ABI family member 3 binding protein (Abi3bp), Mus musculus

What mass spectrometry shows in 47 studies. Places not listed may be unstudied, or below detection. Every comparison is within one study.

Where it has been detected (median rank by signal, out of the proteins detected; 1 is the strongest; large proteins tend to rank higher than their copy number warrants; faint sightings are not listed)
• tendon  rank 120 of 2300 (1 study)
• thoracic aorta  rank 240 of 7900 (1 study)
• nucleus pulposus  rank 220 of 4300 (1 study)
• ear dermis  rank 280 of 2000 (1 study)
• back skin dermis  rank 370 of 1900 (1 study)
• aorta  rank 500 of 3200 (4 studies, 210 to 1400)
• aortic arch  rank 480 of 1700 (1 study)
• superior mesenteric artery  rank 600 of 2400 (1 study)
• subcutaneous white adipose tissue  rank 1200 of 6100 (1 study)
• fibroblasts  rank 1600 of 7900 (1 study)
• muscle  rank 1300 of 3500 (1 study)
• skin  rank 1200 of 2700 (3 studies, 360 to 4100)
• quadriceps muscle  rank 1700 of 4700 (2 studies, 860 to 2600)
• gonadal adipose tissue  rank 2100 of 6400 (1 study)
• soleus muscle  rank 1900 of 5100 (2 studies, 1500 to 2300)
• large intestine  rank 2500 of 7300 (1 study)
• stomach  rank 2600 of 7700 (3 studies, 1500 to 2700)
• skeletal muscle  rank 1900 of 4200 (4 studies, 1600 to 2700)
• distal colon  rank 2500 of 6000 (1 study)
• left atrium  rank 2400 of 5500 (1 study)
• lung  rank 2700 of 6300 (7 studies, 1300 to 3600)
• right atrium  rank 2700 of 5500 (1 study)
• forepaw  rank 2200 of 3500 (1 study)
• adipose tissue  rank 3100 of 6500 (1 study)
• heart  rank 2700 of 5100 (8 studies, middle half 2400 to 3500)
• gastrocnemius muscle  rank 2600 of 4700 (2 studies, 2200 to 3100)
• blood myeloid cells  rank 3100 of 6000 (1 study)
• right ventricle  rank 3200 of 4900 (1 study)
• primary neurons  rank 4400 of 9200 (1 study)
• proximal colon  rank 4000 of 5900 (1 study)
• intestine  rank 4500 of 7800 (2 studies, 3900 to 5200)

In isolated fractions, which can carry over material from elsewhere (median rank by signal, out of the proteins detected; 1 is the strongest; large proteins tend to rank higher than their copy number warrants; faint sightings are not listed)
• tail tendon, soluble fraction  rank 71 of 2600 (1 study)
• tail tendon, high salt/SDS extract  rank 62 of 1100 (1 study)

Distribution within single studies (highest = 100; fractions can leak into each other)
• left atrium 100, right atrium 78, right ventricle 16, left ventricle 5
• subcutaneous white adipose tissue 100, stomach 59, skeletal muscle 56, lung 45, down to spleen 11

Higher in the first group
• hearts of mice; AAV wild-type Rbm20 vs PBS, in wild-type mice: 1.5x (n=4)
• back skin of mice; old vs young: 1.9x (n=4)

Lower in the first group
• mouse 661W photoreceptor-derived cells; 50 uM H2O2 for 12 h vs untreated: 1.4x (n=3)
• aorta segments of adult male Ldlr-/- mice; angiotensin II infusion vs saline: 1.6x (n=48)
• aorta of Ldlr-deficient mice; high-fat diet vs regular chow diet, 6 months: 2.2x (n=4)
• FFPE colon tissue of mice; DSS colitis vs untreated: 2.7x (n=3)
• intestinal epithelial cells isolated from the colon of mice; wild-type Citrobacter rodentium infection vs uninfected: 1.7x (n=2)
• lung tissue of mice; bleomycin vs saline, in Vcan heterozygous mice: 2.3x (n=3)
• tail tendon of 18-week-old female C57BL/6J mice, high-salt and SDS extract fraction; oim/oim vs wild type, C57BL/6J background: 2.7x (n=3)
• white adipose tissue of mice; 5% protein vs 20% protein diet, both high-carbohydrate, wild type: 1.6x (n=4)

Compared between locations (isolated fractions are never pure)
• heart tissue of mice; left atrium vs left ventricle: 20x higher (n=3)
• Mus musculus nuclear extract; lung vs liver, ZT7: quantified only in Lung ZT7 (n=3)
• heart tissue of mice; right atrium vs right ventricle: 4.4x higher (n=3)